== LOC100762189 – Lanosterol 14-alpha demethylase in Cricetulus griseus ==

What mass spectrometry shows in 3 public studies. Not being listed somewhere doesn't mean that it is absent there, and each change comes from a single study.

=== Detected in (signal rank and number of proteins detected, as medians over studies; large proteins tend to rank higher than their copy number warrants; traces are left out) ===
CHO-K1GS cells  no. 640 of 4700 (1 study)
CHO-K1 cells  no. 1100 of 4400 (3 studies, 1000 to 2700)

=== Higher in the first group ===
temperature shift to 31 °C (24 h after shift) vs 37 °C control [monoclonal antibody-producing CHO-K1 cells grown in serum-free suspension culture]: 1.5-fold (n=3)

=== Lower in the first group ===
stationary phase (168 h) vs exponential growth phase (96 h) [non-antibody-producing CHO-K1GS cells grown in shake-flask culture]: 6.9-fold (n=4)